MOSPD2 (Motile sperm domain containing 2) in Sus scrofa

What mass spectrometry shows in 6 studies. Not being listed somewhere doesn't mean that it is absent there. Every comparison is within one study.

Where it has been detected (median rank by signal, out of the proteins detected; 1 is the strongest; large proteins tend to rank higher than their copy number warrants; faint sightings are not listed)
• lung	#2700 of 6100 (1 study)
• anterior pituitary cells	#2800 of 6400 (1 study)
• endometrium	#2700 of 5100 (1 study)
• pancreatic ductal organoids	#3900 of 8300 (1 study)
• lung	#3100 of 4600 (1 study)

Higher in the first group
• 6 months vs 0 months old, large-body Lijiang pigs, in longissimus dorsi muscle of large-body Lijiang pigs: 1.8× (n=3)